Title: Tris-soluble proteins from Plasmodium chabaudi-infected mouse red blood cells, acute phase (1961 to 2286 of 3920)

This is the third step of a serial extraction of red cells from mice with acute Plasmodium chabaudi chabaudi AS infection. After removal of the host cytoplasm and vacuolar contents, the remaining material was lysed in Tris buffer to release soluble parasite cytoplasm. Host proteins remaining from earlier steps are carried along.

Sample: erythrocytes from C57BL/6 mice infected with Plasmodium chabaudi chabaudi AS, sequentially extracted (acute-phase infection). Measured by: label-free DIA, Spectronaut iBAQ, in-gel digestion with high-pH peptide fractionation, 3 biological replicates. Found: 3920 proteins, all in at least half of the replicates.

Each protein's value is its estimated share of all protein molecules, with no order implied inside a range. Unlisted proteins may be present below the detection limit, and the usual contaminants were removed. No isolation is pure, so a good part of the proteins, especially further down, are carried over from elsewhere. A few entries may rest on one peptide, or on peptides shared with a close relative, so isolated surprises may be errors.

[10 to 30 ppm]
gene	protein name	matched species	known location
Abce1	ATP-binding cassette sub-family E member 1	Mus musculus	cytoplasm and mitochondrion
Adk	Adenosine kinase	Mus musculus	nucleus and cytoplasm
Adprh	ADP-ribosylhydrolase ARH1	Mus musculus	
Afg3l2	Mitochondrial inner membrane m-AAA protease component AFG3L2	Mus musculus	mitochondrion
Aldh7a1	Alpha-aminoadipic semialdehyde dehydrogenase	Mus musculus	cytoplasm and cytosol
Aprt	Adenine phosphoribosyltransferase	Mus musculus	cytoplasm
Arrb2	Beta-arrestin-2	Mus musculus	cytoplasm and nucleus
Bnip1	Vesicle transport protein SEC20	Mus musculus	endoplasmic reticulum and mitochondrion
Bola1	BolA-like protein 1	Mus musculus	mitochondrion
C1qc	Complement C1q subcomponent subunit C	Mus musculus	secreted and cell surface
C3	Complement C3	Mus musculus	secreted and cell surface
C4bpa	C4b-binding protein	Mus musculus	secreted
Carm1	Histone-arginine methyltransferase CARM1	Mus musculus	nucleus and cytoplasm
Cd93	Complement component C1q receptor	Mus musculus	cell membrane
Clpb	Mitochondrial disaggregase	Mus musculus	mitochondrion
Cnpy3	Protein canopy homolog 3	Mus musculus	endoplasmic reticulum
Cope	Coatomer subunit epsilon	Mus musculus	cytoplasm and Golgi
Cops2	COP9 signalosome complex subunit 2	Mus musculus	cytoplasm and nucleus
Cps1	Carbamoyl-phosphate synthase [ammonia], mitochondrial	Mus musculus	mitochondrion and nucleus
Crk	Adapter molecule crk	Mus musculus	cytoplasm and cell membrane
Cryzl2	Quinone oxidoreductase-like protein 2	Mus musculus	
Dbnl	Drebrin-like protein	Mus musculus	cytoplasm and cytoskeleton
Dcun1d1	DCN1-like protein 1	Mus musculus	nucleus and cytoplasm
Dera	Deoxyribose-phosphate aldolase	Mus musculus	cytoplasm and cytoplasmic granule
Dnajb1	DnaJ homolog subfamily B member 1	Mus musculus	cytoplasm and nucleus
Dnajc10	DnaJ homolog subfamily C member 10	Mus musculus	endoplasmic reticulum
Edc4	Enhancer of mRNA-decapping protein 4	Mus musculus	cytoplasm and p-body
Elac2	Zinc phosphodiesterase ELAC protein 2	Mus musculus	mitochondrion and nucleus
Erlin2	Erlin-2	Mus musculus	endoplasmic reticulum
Esam	Endothelial cell-selective adhesion molecule	Mus musculus	cell junction and adherens junction
Fau	Ubiquitin-like FUBI-ribosomal protein eS30 fusion protein	Mus musculus	nucleus and cytoplasm
Fcer1g	High affinity immunoglobulin epsilon receptor subunit gamma	Mus musculus	cell membrane
Fdps	Farnesyl pyrophosphate synthase	Mus musculus	cytoplasm
Fdx2	Ferredoxin-2, mitochondrial	Mus musculus	mitochondrion
Galnt1	Polypeptide N-acetylgalactosaminyltransferase 1	Mus musculus	Golgi and secreted
Gart	Trifunctional purine biosynthetic protein adenosine-3	Mus musculus	
Gba1	Lysosomal acid glucosylceramidase	Mus musculus	lysosome
Gfus	GDP-L-fucose synthase	Mus musculus	
Glmp	Glycosylated lysosomal membrane protein	Mus musculus	lysosome
Got1	Aspartate aminotransferase, cytoplasmic	Mus musculus	cytoplasm
Gspt1	Eukaryotic peptide chain release factor GTP-binding subunit ERF3A	Mus musculus	
Gstk1	Glutathione S-transferase kappa 1	Mus musculus	mitochondrion
Gstm5	Glutathione S-transferase Mu 5	Mus musculus	cytoplasm
Hacd2	Very-long-chain (3R)-3-hydroxyacyl-CoA dehydratase 2	Mus musculus	endoplasmic reticulum
Hddc2	5'-deoxynucleotidase HDDC2	Mus musculus	
Hexa	Beta-hexosaminidase subunit alpha	Mus musculus	lysosome
Hpcal1	Hippocalcin-like protein 1	Mus musculus	membrane
Hsd17b4	Peroxisomal multifunctional enzyme type 2	Mus musculus	peroxisome
Ifit1	Antiviral innate immune response effector IFIT1	Mus musculus	cytoplasm
Inpp5b	Type II inositol 1,4,5-trisphosphate 5-phosphatase	Mus musculus	cytoplasm and cytosol
Ipo7	Importin-7	Mus musculus	cytoplasm and nucleus
Itpr1	Inositol 1,4,5-trisphosphate-gated calcium channel ITPR1	Mus musculus	endoplasmic reticulum and cytoplasmic vesicle
Lbr	Delta(14)-sterol reductase LBR	Mus musculus	nucleus and cytoplasm
Lin7c	Protein lin-7 homolog C	Mus musculus	cell membrane and basolateral cell membrane
Memo1	Protein MEMO1	Mus musculus	
Micu2	Calcium uptake protein 2, mitochondrial	Mus musculus	mitochondrion
Mindy1	Ubiquitin carboxyl-terminal hydrolase MINDY-1	Mus musculus	
Mkln1	Muskelin	Mus musculus	cytoplasm and cytosol
Mlycd	Malonyl-CoA decarboxylase, mitochondrial	Mus musculus	cytoplasm and mitochondrion
Mrpl38	Large ribosomal subunit protein mL38	Mus musculus	mitochondrion
Mrps2	Small ribosomal subunit protein uS2m	Mus musculus	mitochondrion
Mrps7	Small ribosomal subunit protein uS7m	Mus musculus	mitochondrion
Msi2	RNA-binding protein Musashi homolog 2	Mus musculus	cytoplasm
Mtch2	Mitochondrial carrier homolog 2	Mus musculus	mitochondrion
Mtpn	Myotrophin	Mus musculus	cytoplasm and nucleus
Mtx1	Metaxin-1	Mus musculus	mitochondrion
Myo18a	Unconventional myosin-XVIIIa	Mus musculus	Golgi and cytoplasm
Ncstn	Nicastrin	Mus musculus	membrane and cytoplasmic vesicle membrane
Ndufaf2	NADH dehydrogenase [ubiquinone] 1 alpha subcomplex assembly factor 2	Mus musculus	mitochondrion
Ndufb7	NADH dehydrogenase [ubiquinone] 1 beta subcomplex subunit 7	Mus musculus	mitochondrion
Nedd4	E3 ubiquitin-protein ligase NEDD4	Mus musculus	cytoplasm and nucleus
Nipsnap1	Protein NipSnap homolog 1	Mus musculus	mitochondrion
Nmral1	NmrA-like family domain-containing protein 1	Mus musculus	cytoplasm and perinuclear region
Nubpl	Iron-sulfur cluster transfer protein NUBPL	Mus musculus	mitochondrion
Nudc	Nuclear migration protein nudC	Mus musculus	cytoplasm and cytoskeleton
Nudcd2	NudC domain-containing protein 2	Mus musculus	chromosome and centromere
Oxsr1	Serine/threonine-protein kinase OSR1	Mus musculus	cytoplasm
Pak2	Serine/threonine-protein kinase PAK 2	Mus musculus	cytoplasm and nucleus
Pars2	Probable proline--tRNA ligase, mitochondrial	Mus musculus	mitochondrion
PCHAS_0100900	Plasmodium exported protein, unknown function	Plasmodium chabaudi	
PCHAS_0105800	polypyrimidine tract-binding protein, putative	Plasmodium chabaudi	
PCHAS_0110800	lsm12, putative	Plasmodium chabaudi	
PCHAS_0203600	conserved Plasmodium protein, unknown function	Plasmodium chabaudi	
PCHAS_0211400	RNA-binding protein, putative	Plasmodium chabaudi	
PCHAS_0316500	E2F-associated phosphoprotein, putative	Plasmodium chabaudi	
PCHAS_0408000	splicing factor 3B subunit 1, putative	Plasmodium chabaudi	
PCHAS_0418200	AP-4 complex subunit epsilon, putative	Plasmodium chabaudi	
PCHAS_0504300	RNA-binding protein 34, putative	Plasmodium chabaudi	
PCHAS_0505000	N-acetyltransferase, GNAT family, putative	Plasmodium chabaudi	
PCHAS_0505400	conserved Plasmodium protein, unknown function	Plasmodium chabaudi	
PCHAS_0506200	PHAX domain-containing protein, putative	Plasmodium chabaudi	
PCHAS_0510300	conserved Plasmodium protein, unknown function	Plasmodium chabaudi	
PCHAS_0517900	Sec1 family protein, putative	Plasmodium chabaudi	
PCHAS_0603400	nuclear export mediator factor NEMF, putative	Plasmodium chabaudi	
PCHAS_0604300	threonylcarbamoyl-AMP synthase, putative	Plasmodium chabaudi	
PCHAS_0606000	zinc finger protein, putative	Plasmodium chabaudi	
PCHAS_0609200	protein phosphatase PPM11, putative	Plasmodium chabaudi	
PCHAS_0613500	N-acetyltransferase, GNAT family, putative	Plasmodium chabaudi	
PCHAS_0614000	conserved Plasmodium protein, unknown function	Plasmodium chabaudi	
PCHAS_0615600	PDCD2 domain-containing protein, putative	Plasmodium chabaudi	
PCHAS_0616800	queuine tRNA-ribosyltransferase, putative	Plasmodium chabaudi	
PCHAS_0624500	conserved protein, unknown function	Plasmodium chabaudi	
PCHAS_0702100	fam-a protein	Plasmodium chabaudi	
PCHAS_0704300	ribosome assembly protein 4, putative	Plasmodium chabaudi	
PCHAS_0706300	ATP-dependent (S)-NAD(P)H-hydrate dehydratase, putative	Plasmodium chabaudi	
PCHAS_0708500	OTU domain-containing protein, putative	Plasmodium chabaudi	
PCHAS_0719700	phosphatidylglycerophosphate synthase, putative	Plasmodium chabaudi	
PCHAS_0721200	DNA helicase, putative	Plasmodium chabaudi	
PCHAS_0726700	GTP:AMP phosphotransferase, putative	Plasmodium chabaudi	
PCHAS_0814100	tRNA (adenine(58)-N(1))-methyltransferase non-catalytic subunit TRM6, putative	Plasmodium chabaudi	
PCHAS_0820100	gamma-glutamylcysteine synthetase, putative	Plasmodium chabaudi	
PCHAS_0901500	syntaxin, putative	Plasmodium chabaudi	
PCHAS_0907200	vacuolar protein sorting-associated protein 35, putative	Plasmodium chabaudi	
PCHAS_0912300	rhoptry neck protein 4, putative	Plasmodium chabaudi	
PCHAS_0915500	splicing factor U2AF small subunit, putative	Plasmodium chabaudi	
PCHAS_0916000	protein transport protein SEC16, putative	Plasmodium chabaudi	
PCHAS_0920200	BEACH domain-containing protein, putative	Plasmodium chabaudi	
PCHAS_0922000	XTBD domain-containing protein, putative	Plasmodium chabaudi	
PCHAS_0923300	tRNA (guanine-N(7)-)-methyltransferase, putative	Plasmodium chabaudi	
PCHAS_0930400	aquaglyceroporin, putative	Plasmodium chabaudi	
PCHAS_1011600	queuine tRNA-ribosyltransferase, putative	Plasmodium chabaudi	
PCHAS_1130700	60S ribosomal protein L7-2, putative	Plasmodium chabaudi	
PCHAS_1138700	bifunctional polynucleotide phosphatase/kinase, putative	Plasmodium chabaudi	
PCHAS_1139900	exosome complex component RRP45, putative	Plasmodium chabaudi	
PCHAS_1209200	PI31 domain-containing protein, putative	Plasmodium chabaudi	
PCHAS_1211800	NLI interacting factor-like phosphatase, putative	Plasmodium chabaudi	
PCHAS_1224200	YEATS domain-containing protein, putative	Plasmodium chabaudi	
PCHAS_1227800	peptidyl-prolyl cis-trans isomerase, putative	Plasmodium chabaudi	
PCHAS_1239500	conserved Plasmodium protein, unknown function	Plasmodium chabaudi	
PCHAS_1241700	conserved Plasmodium protein, unknown function	Plasmodium chabaudi	
PCHAS_1244000	conserved Plasmodium protein, unknown function	Plasmodium chabaudi	
PCHAS_1305600	cleavage and polyadenylation specificity factor subunit 3, putative	Plasmodium chabaudi	
PCHAS_1314300	conserved protein, unknown function	Plasmodium chabaudi	
PCHAS_1330700	fam-a protein	Plasmodium chabaudi	
PCHAS_1352000	DNA-(apurinic or apyrimidinic site) lyase 1, putative	Plasmodium chabaudi	
PCHAS_1355900	conserved Plasmodium protein, unknown function	Plasmodium chabaudi	
PCHAS_1357000	conserved protein, unknown function	Plasmodium chabaudi	
PCHAS_1360300	myosin A, putative	Plasmodium chabaudi	
PCHAS_1369900	intron-binding protein aquarius, putative	Plasmodium chabaudi	
PCHAS_1370700	fam-a protein	Plasmodium chabaudi	
PCHAS_1404800	PUB domain-containing protein, putative	Plasmodium chabaudi	
PCHAS_1427200	proteasome activator complex subunit 4, putative	Plasmodium chabaudi	
PCHAS_1427700	conserved protein, unknown function	Plasmodium chabaudi	
PCHAS_1439200	conserved Plasmodium protein, unknown function	Plasmodium chabaudi	
PCHAS_1441300	WD repeat-containing protein, putative	Plasmodium chabaudi	
PCHAS_1444500	protein KIC2, putative	Plasmodium chabaudi	
PCHAS_1463900	conserved Plasmodium protein, unknown function	Plasmodium chabaudi	
PCHAS_1464500	protein phosphatase PPM4, putative	Plasmodium chabaudi	
PCHAS_1467100	rhoptry neck protein 3, putative	Plasmodium chabaudi	
Pde12	2',5'-phosphodiesterase 12	Mus musculus	mitochondrion
Pef1	Peflin	Mus musculus	cytoplasm and endoplasmic reticulum
Pitpna	Phosphatidylinositol transfer protein alpha isoform	Mus musculus	cytoplasm and nucleus
Pon3	Serum paraoxonase/lactonase 3	Mus musculus	secreted and extracellular space
Ppid	Peptidyl-prolyl cis-trans isomerase D	Mus musculus	cytoplasm and nucleus
Prkaa1	5'-AMP-activated protein kinase catalytic subunit alpha-1	Mus musculus	cytoplasm and nucleus
Prkag1	5'-AMP-activated protein kinase subunit gamma-1	Mus musculus	
Prpsap1	Phosphoribosyl pyrophosphate synthase-associated protein 1	Mus musculus	
Prrc1	Protein PRRC1	Mus musculus	Golgi and cytoplasm
Psme3	Proteasome activator complex subunit 3	Mus musculus	nucleus and cytoplasm
Rcn2	Reticulocalbin-2	Mus musculus	endoplasmic reticulum
Retreg2	Reticulophagy regulator 2	Mus musculus	endoplasmic reticulum
Retreg3	Reticulophagy regulator 3	Mus musculus	endoplasmic reticulum
Rps5	Small ribosomal subunit protein uS7	Mus musculus	cytoplasm and nucleus
Rras	Ras-related protein R-Ras	Mus musculus	cell membrane
Sec61a1	Protein transport protein Sec61 subunit alpha isoform 1	Mus musculus	endoplasmic reticulum
Sema4b	Semaphorin-4B	Mus musculus	membrane
Sfpq	Splicing factor, proline- and glutamine-rich	Mus musculus	nucleus and cytoplasm
Slc19a1	Reduced folate transporter	Mus musculus	cell membrane and apical cell membrane
Slc25a11	Mitochondrial 2-oxoglutarate/malate carrier protein	Mus musculus	mitochondrion
Spcs2	Signal peptidase complex subunit 2	Mus musculus	endoplasmic reticulum
Spcs3	Signal peptidase complex subunit 3	Mus musculus	endoplasmic reticulum
Spg7	Mitochondrial inner membrane m-AAA protease component paraplegin	Mus musculus	mitochondrion
Stat5a	Signal transducer and activator of transcription 5A	Mus musculus	cytoplasm and nucleus
Strap	Serine-threonine kinase receptor-associated protein	Mus musculus	cytoplasm and nucleus
Strip1	Striatin-interacting protein 1	Mus musculus	cytoplasm
Stx17	Syntaxin-17	Mus musculus	endoplasmic reticulum and smooth endoplasmic reticulum membrane
Stx2	Syntaxin-2	Mus musculus	membrane
Stx4	Syntaxin-4	Mus musculus	cell membrane and cell projection
Tbc1d15	TBC1 domain family member 15	Mus musculus	cytoplasm
Them6	Protein THEM6	Mus musculus	secreted
Tm9sf1	Transmembrane 9 superfamily member 1	Mus musculus	lysosome and cytoplasmic vesicle
Tomm40	Mitochondrial import receptor subunit TOM40 homolog	Mus musculus	mitochondrion
Trmt11	tRNA (guanine(10)-N(2))-methyltransferase TRMT11	Mus musculus	cytoplasm
Trmu	Mitochondrial tRNA-specific 2-thiouridylase 1	Mus musculus	mitochondrion
Tsg101	Tumor susceptibility gene 101 protein	Mus musculus	cytoplasm and early endosome membrane
Tstd3	Thiosulfate sulfurtransferase/rhodanese-like domain-containing protein 3	Mus musculus	
Ttll12	Tubulin--tyrosine ligase-like protein 12	Mus musculus	cytoplasm and midbody
Txnrd1	Thioredoxin reductase 1, cytoplasmic	Mus musculus	cytoplasm
Uso1	General vesicular transport factor p115	Mus musculus	cytoplasm and cytosol
Usp9x	Ubiquitin carboxyl-terminal hydrolase 9X	Mus musculus	cytoplasm and cytosol
Vapb	Vesicle-associated membrane protein-associated protein B	Mus musculus	endoplasmic reticulum
Vti1a	Vesicle transport through interaction with t-SNAREs homolog 1A	Mus musculus	Golgi

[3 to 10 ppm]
gene	protein	matched species	known location
Abcf1	ATP-binding cassette sub-family F member 1	Mus musculus	cytoplasm and nucleus
Acp6	Lysophosphatidic acid phosphatase type 6	Mus musculus	mitochondrion
Akr1c6	Estradiol 17 beta-dehydrogenase 5	Mus musculus	
Aldh16a1	Aldehyde dehydrogenase family 16 member A1	Mus musculus	
Alox5ap	Arachidonate 5-lipoxygenase-activating protein	Mus musculus	nucleus and endoplasmic reticulum
Apmap	Adipocyte plasma membrane-associated protein	Mus musculus	membrane
Arhgap18	Rho GTPase-activating protein 18	Mus musculus	cytoplasm
Atp1b2	Sodium/potassium-transporting ATPase subunit beta-2	Mus musculus	cell membrane
Bckdk	Branched-chain alpha-ketoacid dehydrogenase kinase	Mus musculus	mitochondrion
Btk	Tyrosine-protein kinase BTK	Mus musculus	cytoplasm and cell membrane
Bzw1	eIF5-mimic protein 2	Mus musculus	
Cad	Multifunctional protein CAD	Mus musculus	cytoplasm and nucleus
Comtd1	Catechol O-methyltransferase domain-containing protein 1	Mus musculus	membrane
Cracd	Capping protein-inhibiting regulator of actin dynamics	Mus musculus	cytoplasm and cytosol
Dhfr	Dihydrofolate reductase	Mus musculus	mitochondrion and cytoplasm
Diaph1	Protein diaphanous homolog 1	Mus musculus	cell membrane and cell projection
Dpm1	Dolichol-phosphate mannosyltransferase subunit 1	Mus musculus	endoplasmic reticulum
Eif4h	Eukaryotic translation initiation factor 4H	Mus musculus	cytoplasm and perinuclear region
Emc10	ER membrane protein complex subunit 10	Mus musculus	secreted and endoplasmic reticulum
Ergic1	Endoplasmic reticulum-Golgi intermediate compartment protein 1	Mus musculus	endoplasmic reticulum and Golgi
Fam98a	Protein FAM98A	Mus musculus	
Flot1	Flotillin-1	Mus musculus	cell membrane and endosome
Fnbp1	Formin-binding protein 1	Mus musculus	cytoplasm and cytoskeleton
Gatb	Glutamyl-tRNA(Gln) amidotransferase subunit B, mitochondrial	Mus musculus	mitochondrion
Gcsam	Germinal center-associated signaling and motility protein	Mus musculus	cytoplasm and cell membrane
Gmpr	GMP reductase 1	Mus musculus	
Gnpda1	Glucosamine-6-phosphate deaminase 1	Mus musculus	cytoplasm
Hcls1	Hematopoietic lineage cell-specific protein	Mus musculus	mitochondrion
Hdhd3	Haloacid dehalogenase-like hydrolase domain-containing protein 3	Mus musculus	
Hm13	Signal peptide peptidase	Mus musculus	endoplasmic reticulum and membrane
Hspa14	Heat shock 70 kDa protein 14	Mus musculus	cytoplasm and cytosol
Inpp1	Inositol polyphosphate 1-phosphatase	Mus musculus	
Jup	Junction plakoglobin	Mus musculus	cell junction and adherens junction
Kyat3	Kynurenine--oxoglutarate transaminase 3	Mus musculus	
Lactb2	Endoribonuclease LACTB2	Mus musculus	mitochondrion
Lrrc32	Transforming growth factor beta activator LRRC32	Mus musculus	cell membrane and cell surface
Map2k1	Dual specificity mitogen-activated protein kinase kinase 1	Mus musculus	cytoplasm and cytoskeleton
Mcu	Calcium uniporter protein, mitochondrial	Mus musculus	mitochondrion
Mipep	Mitochondrial intermediate peptidase	Mus musculus	mitochondrion
Mrps9	Small ribosomal subunit protein uS9m	Mus musculus	mitochondrion
Mtres1	Mitochondrial transcription rescue factor 1	Mus musculus	mitochondrion
Myg1	MYG1 exonuclease	Mus musculus	nucleus and nucleoplasm
Naga	Alpha-N-acetylgalactosaminidase	Mus musculus	lysosome
Ndufb8	NADH dehydrogenase [ubiquinone] 1 beta subcomplex subunit 8, mitochondrial	Mus musculus	mitochondrion
Ndufs4	NADH dehydrogenase [ubiquinone] iron-sulfur protein 4, mitochondrial	Mus musculus	mitochondrion
Ndufs5	NADH dehydrogenase [ubiquinone] iron-sulfur protein 5	Mus musculus	mitochondrion
Nlrx1	NLR family member X1	Mus musculus	mitochondrion
Nutf2	Nuclear transport factor 2	Mus musculus	cytoplasm and cytosol
Osbp	Oxysterol-binding protein 1	Mus musculus	cytoplasm and cytosol
PCHAS_0105400	protein KIC1, putative	Plasmodium chabaudi	
PCHAS_0105500	RNA-binding protein, putative	Plasmodium chabaudi	
PCHAS_0208200	conserved protein, unknown function	Plasmodium chabaudi	
PCHAS_0211900	ribosome biogenesis protein BRX1, putative	Plasmodium chabaudi	
PCHAS_0308400	patatin-like phospholipase 1, putative	Plasmodium chabaudi	
PCHAS_0317400	patatin-like phospholipase, putative	Plasmodium chabaudi	
PCHAS_0507100	4-hydroxy-3-methylbut-2-en-1-yl diphosphate synthase (ferredoxin), putative	Plasmodium chabaudi	
PCHAS_0517400	WD repeat-containing protein 70, putative	Plasmodium chabaudi	
PCHAS_0525400	fam-a protein	Plasmodium chabaudi	
PCHAS_0613600	histidine triad protein, putative	Plasmodium chabaudi	
PCHAS_0718300	polyribonucleotide 5'-hydroxyl-kinase Clp1, putative	Plasmodium chabaudi	
PCHAS_0727300	conserved protein, unknown function	Plasmodium chabaudi	
PCHAS_0802400	phosphoinositide-binding protein, putative	Plasmodium chabaudi	
PCHAS_0809100	prefoldin-like protein, putative	Plasmodium chabaudi	
PCHAS_0836500	conserved Plasmodium protein, unknown function	Plasmodium chabaudi	
PCHAS_0901200	CCR4-NOT transcription complex subunit 1, putative	Plasmodium chabaudi	
PCHAS_0919600	golgi protein 2, putative	Plasmodium chabaudi	
PCHAS_0922500	WD repeat-containing protein, putative	Plasmodium chabaudi	
PCHAS_0924000	conserved Plasmodium protein, unknown function	Plasmodium chabaudi	
PCHAS_0926700	fam-d protein	Plasmodium chabaudi	
PCHAS_1024100	YTH domain-containing protein 1, putative	Plasmodium chabaudi	
PCHAS_1028900	mRNA-capping enzyme subunit alpha, putative	Plasmodium chabaudi	
PCHAS_1037200	ribosome biogenesis protein BOP1, putative	Plasmodium chabaudi	
PCHAS_1101400	conserved protein, unknown function	Plasmodium chabaudi	
PCHAS_1109200	conserved protein, unknown function	Plasmodium chabaudi	
PCHAS_1133900	Sas10 domain-containing protein, putative	Plasmodium chabaudi	
PCHAS_1144300	conserved protein, unknown function	Plasmodium chabaudi	
PCHAS_1145400	membrane associated histidine-rich protein 1b, putative	Plasmodium chabaudi	
PCHAS_1145500	tryptophan-rich protein	Plasmodium chabaudi	
PCHAS_1202800	MKT1 domain-containing protein, putative	Plasmodium chabaudi	
PCHAS_1212400	conserved Plasmodium protein, unknown function	Plasmodium chabaudi	
PCHAS_1213700	transcriptional coactivator ADA2, putative	Plasmodium chabaudi	
PCHAS_1303600	fam-a protein	Plasmodium chabaudi	
PCHAS_1309600	geranylgeranyl transferase type-2 subunit alpha, putative	Plasmodium chabaudi	
PCHAS_1318900	ribosome biogenesis protein TSR1, putative	Plasmodium chabaudi	
PCHAS_1401500	fam-a protein	Plasmodium chabaudi	
PCHAS_1411200	tetratricopeptide repeat protein, putative	Plasmodium chabaudi	
PCHAS_1414400	conserved Plasmodium protein, unknown function	Plasmodium chabaudi	
PCHAS_1430900	mediator of RNA polymerase II transcription subunit 18, putative	Plasmodium chabaudi	
PCHAS_1452400	N6-adenosine-methyltransferase, putative	Plasmodium chabaudi	
PCHAS_1452800	pre-mRNA-splicing factor SYF1, putative	Plasmodium chabaudi	
PCHAS_1457600	tetratricopeptide repeat protein, putative	Plasmodium chabaudi	
PCHAS_1465800	translation initiation factor eIF-2B subunit beta, putative	Plasmodium chabaudi	
Pdcd10	Programmed cell death protein 10	Mus musculus	cytoplasm and Golgi
Pfkp	ATP-dependent 6-phosphofructokinase, platelet type	Mus musculus	cytoplasm
Pi4k2b	Phosphatidylinositol 4-kinase type 2-beta	Mus musculus	cytoplasm and cytosol
Pithd1	PITH domain-containing protein 1	Mus musculus	cytoplasm
Plcg2	1-phosphatidylinositol 4,5-bisphosphate phosphodiesterase gamma-2	Mus musculus	membrane raft
Psat1	Phosphoserine aminotransferase	Mus musculus	
Psmb8	Proteasome subunit beta type-8	Mus musculus	cytoplasm and nucleus
Psmb9	Proteasome subunit beta type-9	Mus musculus	cytoplasm and nucleus
Psmd10	26S proteasome non-ATPase regulatory subunit 10	Mus musculus	cytoplasm and nucleus
Ptgr2	Prostaglandin reductase 2	Mus musculus	cytoplasm
Ptpmt1	Phosphatidylglycerophosphatase and protein-tyrosine phosphatase 1	Mus musculus	mitochondrion
Q91V76	Ester hydrolase C11orf54 homolog	Mus musculus	nucleus and cytoplasm
Rffl	E3 ubiquitin-protein ligase rififylin	Mus musculus	cytoplasm and cytosol
Rgs18	Regulator of G-protein signaling 18	Mus musculus	cytoplasm
Rrbp1	Ribosome-binding protein 1	Mus musculus	endoplasmic reticulum
Scrn3	Secernin-3	Mus musculus	
Sec62	Translocation protein SEC62	Mus musculus	endoplasmic reticulum
Septin11	Septin-11	Mus musculus	cytoplasm and cytoskeleton
Serpinb6	Serpin B6	Mus musculus	cytoplasm
Sirt3	NAD-dependent protein deacetylase sirtuin-3	Mus musculus	mitochondrion and cytoplasm
Slc40a1	Ferroportin	Mus musculus	cell membrane and basolateral cell membrane
Snx14	Sorting nexin-14	Mus musculus	lysosome and late endosome membrane
Snx2	Sorting nexin-2	Mus musculus	early endosome membrane and cell projection
Ssr3	Translocon-associated protein subunit gamma	Mus musculus	endoplasmic reticulum
Stam	Signal transducing adapter molecule 1	Mus musculus	cytoplasm and early endosome membrane
Stk4	Serine/threonine-protein kinase 4	Mus musculus	cytoplasm and nucleus
Stt3a	Dolichyl-diphosphooligosaccharide--protein glycosyltransferase subunit STT3A	Mus musculus	endoplasmic reticulum
Sumf2	Inactive C-alpha-formylglycine-generating enzyme 2	Mus musculus	endoplasmic reticulum
Svil	Supervillin	Mus musculus	cell membrane and cytoplasm
Tapbp	Tapasin	Mus musculus	endoplasmic reticulum
Tecr	Very-long-chain enoyl-CoA reductase	Mus musculus	endoplasmic reticulum
Timm50	Mitochondrial import inner membrane translocase subunit TIM50	Mus musculus	mitochondrion
Ube2i	SUMO-conjugating enzyme UBC9	Mus musculus	nucleus and cytoplasm
Usp10	Ubiquitin carboxyl-terminal hydrolase 10	Mus musculus	cytoplasm and nucleus
Usp25	Ubiquitin carboxyl-terminal hydrolase 25	Mus musculus	cytoplasm and nucleus
Vamp5	Vesicle-associated membrane protein 5	Mus musculus	cell membrane and endomembrane system
Vat1	Synaptic vesicle membrane protein VAT-1 homolog	Mus musculus	cytoplasm and mitochondrion
Vps13a	Intermembrane lipid transfer protein VPS13A	Mus musculus	mitochondrion and endoplasmic reticulum
Vtn	Vitronectin	Mus musculus	secreted and extracellular space
Wdr26	WD repeat-containing protein 26	Mus musculus	cytoplasm and nucleus
Xpo1	Exportin-1	Mus musculus	cytoplasm and nucleus
Zyg11a	Protein zyg-11 homolog A	Mus musculus	